== 9,10-DiHOME ==

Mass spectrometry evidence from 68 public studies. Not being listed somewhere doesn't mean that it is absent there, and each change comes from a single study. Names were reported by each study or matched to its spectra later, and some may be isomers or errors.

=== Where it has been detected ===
- blood plasma (Homo sapiens) — 22 studies
- feces (Homo sapiens) — 7 studies
- blood serum (Mus musculus) — 7 studies
- blood plasma (Mus musculus) — 5 studies
- blood serum (Homo sapiens) — 4 studies
- cecal contents (Mus musculus) — 3 studies
- blood plasma (Rattus norvegicus) — 3 studies
- feces (microbial community with Homo sapiens) — 3 studies
- liver (Homo sapiens) — 2 studies
- heart (Mus musculus) — 2 studies
- feces (Mus musculus) — 2 studies
- colon contents (Mus musculus) — 2 studies
- corpus luteum (Bos taurus) — 1 study
- skeletal muscle (Bos taurus) — 1 study
- head (Drosophila melanogaster) — 1 study
- edible part (Glycine max) — 1 study
- umbilical cord blood plasma (Homo sapiens) — 1 study
- urine (Homo sapiens) — 1 study
- blood serum (Homo sapiens with Plasmodium falciparum) — 1 study
- blood (Homo sapiens) — 1 study
- thyroid (Homo sapiens) — 1 study
- cerebrospinal fluid (Homo sapiens) — 1 study
- liver (Macaca fascicularis) — 1 study
- blood serum (Macaca fascicularis) — 1 study
- hepatic portal vein serum (Macaca fascicularis) — 1 study
- bronchoalveolar lavage fluid (Macaca mulatta) — 1 study
- blood plasma (Macaca mulatta) — 1 study
- left lung (Macaca mulatta) — 1 study
- right lung (Macaca mulatta) — 1 study
- trachea (Macaca mulatta) — 1 study
- adipose tissue (Mus musculus) — 1 study
- cecal contents (Mus musculus with Clostridioides difficile) — 1 study
- lung (Mus musculus) — 1 study
- blood plasma (Mus musculus with Plasmodium chabaudi) — 1 study
- kidney (Mus musculus) — 1 study
- cecum (Mus musculus with Escherichia coli) — 1 study
- cecum (Mus musculus) — 1 study
- liver (Mus musculus) — 1 study
- colon mucosa (Mus musculus) — 1 study
- stomach contents (Mus musculus) — 1 study
- proximal small intestine contents (Mus musculus) — 1 study
- mid small intestine contents (Mus musculus) — 1 study
- blood plasma (Ovis aries) — 1 study
- adipose tissue (Ovis aries) — 1 study
- rumen fluid (Ovis aries) — 1 study
- fruit (Phoenix dactylifera) — 1 study
- right ventricle (Rattus norvegicus) — 1 study
- colon (Rattus norvegicus) — 1 study
- kidney (Rattus norvegicus) — 1 study
- brown adipose tissue (Rattus norvegicus) — 1 study
- white adipose tissue (Rattus norvegicus) — 1 study
- edible part (Zea mays) — 1 study
- stool culture (microbial community) — 1 study

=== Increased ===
- blood plasma of healthy adult volunteers | day 9 (after antibiotics and bowel purge) vs baseline, on omnivore diet | 2.1× (n=10)
- blood plasma of healthy adult volunteers | vegan diet vs omnivore diet, day 5 | 1.6× (n=9)
- luminal contents of the distal small intestine of C57BL/6 mice | amoxicillin vs vehicle | 7.9× (n=6)
- stool of healthy adult volunteers | vegan diet vs omnivore diet | 2× (n=8)
- feces of infants and young children | age 6 months vs birth | 3.1× (n=40)
- feces of infants and young children | age 24 months vs birth | 6.7× (n=40)
- feces of adult C57BL/6 mice | specific-pathogen-free microbiota vs germ-free | 1.8× (n=6)
- urine of adult patients undergoing surgery | cirrhosis vs normal liver | 27× (n=20)

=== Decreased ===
- blood plasma of male C57BL/6N mice fed for 24 weeks | coconut oil high-fat diet vs chow diet | 6× (n=4)
- blood plasma of obese adults vs blood plasma of lean adults without neuropathy | obesity without neuropathy vs lean controls | 1.6× (n=43)
- blood plasma of obese adults vs blood plasma of lean adults without neuropathy | obese with neuropathy vs lean controls | 1.5× (n=43)
- blood plasma of healthy adult volunteers | enteral nutrition diet vs omnivore diet, day 5 | 1.5× (n=9)
- blood plasma of male F344 Pirc rats | high-dose TP-252 plus naproxen vs control diet | 2× (n=7)
- serum of male C57BL/6 STAM-model mice at 10 weeks of age | STZ plus high-fat diet (STAM) vs control at 10 weeks of age | 1.9× (n=5)
- caecal contents of adult male conventional C57BL/6J mice | restraint stress (collected 45 min later) vs naive | 1.7× (n=7)
- luminal contents of the cecum of C57BL/6 mice | amoxicillin vs vehicle | 5.7× (n=6)
- luminal contents of the colon of C57BL/6 mice | amoxicillin vs vehicle | 3.2× (n=5)
- human feces | colorectal adenoma vs healthy controls | 4.6× (n=30)
- human feces | colorectal cancer vs healthy controls | 5.9× (n=30)